TG 16:0_34:0

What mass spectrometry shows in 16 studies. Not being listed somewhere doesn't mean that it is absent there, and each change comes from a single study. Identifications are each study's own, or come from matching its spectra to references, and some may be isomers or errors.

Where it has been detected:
blood plasma (Homo sapiens)	4 studies
liver (Mus musculus)	2 studies
blood serum (Bos taurus)	1 study
blood serum (Homo sapiens)	1 study
umbilical cord blood plasma (Homo sapiens)	1 study
MCF-7 cells (Homo sapiens)	1 study
T-47D cells (Homo sapiens)	1 study
A549 cells (Homo sapiens)	1 study
T3M4 cells (Homo sapiens)	1 study
bone marrow-derived macrophages (Mus musculus)	1 study
liver tumor (Mus musculus)	1 study
blood plasma (Mus musculus)	1 study
white adipose tissue (Myotis lucifugus)	1 study

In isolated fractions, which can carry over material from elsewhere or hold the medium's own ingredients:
SH-SY5Y cells, endolysosomes (Homo sapiens)	1 study

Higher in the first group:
plasma of mice bearing A375 human melanoma xenografts | long-chain triglyceride ketogenic diet vs control diet | 4.7-fold (n=11)
plasma of mice bearing A375 human melanoma xenografts | LCT-MCT ketogenic diet vs control diet | 3.8-fold (n=10)
plasma of mice bearing WM3000 human melanoma xenografts | long-chain triglyceride ketogenic diet vs control diet | 8-fold (n=12)
plasma of mice bearing WM3000 human melanoma xenografts | LCT-MCT ketogenic diet vs control diet | 6-fold (n=12); this study has 3 more such comparisons
bone marrow-derived macrophages from male C57BL/6J mice | acetylated LDL preload vs untreated | 9-fold (n=4)
bone marrow-derived macrophages from male C57BL/6J mice | TLR2 ligand (48 h) vs untreated | 2.7-fold (n=4)
bone marrow-derived macrophages from male C57BL/6J mice | TLR3 ligand (48 h) vs untreated | 16-fold (n=4)
bone marrow-derived macrophages from male C57BL/6J mice | TLR4 ligand (48 h) vs untreated | 38-fold (n=4); this study has 5 more such comparisons
bone marrow-derived macrophages differentiated in culture from C57BL/6J mice | TLR2 ligand (24 h) vs untreated | 1.9-fold (n=4)
bone marrow-derived macrophages differentiated in culture from C57BL/6J mice | TLR4 ligand (24 h) vs untreated | 2.4-fold (n=4)
bone marrow-derived macrophages differentiated in culture from C57BL/6J mice | TLR7 ligand (24 h) vs untreated | 1.9-fold (n=4)
bone marrow-derived macrophages differentiated in culture from C57BL/6J mice | TLR9 ligand (24 h) vs untreated | 2-fold (n=4); this study has 5 more such comparisons
bone marrow-derived macrophages from C57BL/6J mice | TLR2 ligand (48 h) vs untreated, wild type | 4.1-fold (n=4)
bone marrow-derived macrophages from C57BL/6J mice | TLR3 ligand (48 h) vs untreated, wild type | 8.2-fold (n=3)
bone marrow-derived macrophages from C57BL/6J mice | TLR4 ligand (48 h) vs untreated, wild type | 19-fold (n=4)
bone marrow-derived macrophages from C57BL/6J mice | TLR2 ligand (48 h) vs untreated, TRIF knockout | 3.2-fold (n=4); this study has 2 more such comparisons
bone marrow-derived macrophages from C57BL/6J mice | TLR2 ligand (48 h) vs untreated | 3.1-fold (n=4)
bone marrow-derived macrophages from C57BL/6J mice | TLR3 ligand (48 h) vs untreated | 14-fold (n=4)
bone marrow-derived macrophages from C57BL/6J mice | TLR4 ligand (48 h) vs untreated | 20-fold (n=4)
bone marrow-derived macrophages from C57BL/6J mice | TLR7 ligand (48 h) vs untreated | 14-fold (n=4); this study has 2 more such comparisons
bone marrow-derived macrophages from C57BL/6J mice, wild-type | interferon-beta vs untreated | 2.5-fold (n=4)
bone marrow-derived macrophages from C57BL/6J mice, wild-type | TLR3 ligand vs untreated | 5.6-fold (n=4)
bone marrow-derived macrophages from C57BL/6J mice, wild-type | TLR4 ligand vs untreated | 11-fold (n=4)
bone marrow-derived macrophages from C57BL/6J mice, wild-type | TLR4 ligand plus interferon-gamma vs untreated | 12-fold (n=4); this study has 3 more such comparisons
liver of adult male C57BL/6N mice | high fat diet vs control diet, both PBS injected | 8-fold (n=4)
liver of adult male mice | chronic 10% CCl4 vs olive oil control | 1.9-fold (n=6)
human MCF-7 breast cancer cells | giredestrant (2 days) vs DMSO | 1.6-fold (n=4)
human MCF-7 breast cancer cells | giredestrant (7 days) vs DMSO | 2.1-fold (n=4)
human MCF-7 breast cancer cells | giredestrant (14 days) vs DMSO | 1.7-fold (n=4)
human MCF-7 breast cancer cells | giredestrant (1 nM, 7 days) vs DMSO | 2.3-fold (n=4)
human MCF-7 breast cancer cells | palbociclib (200 nM, 7 days) vs DMSO | 1.8-fold (n=4)
human MCF-7 breast cancer cells | giredestrant plus palbociclib (7 days) vs DMSO | 3.9-fold (n=4)

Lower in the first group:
human A549 lung cancer cells with doxycycline-inducible NRF2 shRNA and rescue construct | doxycycline vs no doxycycline, luciferase construct | 2-fold (n=4)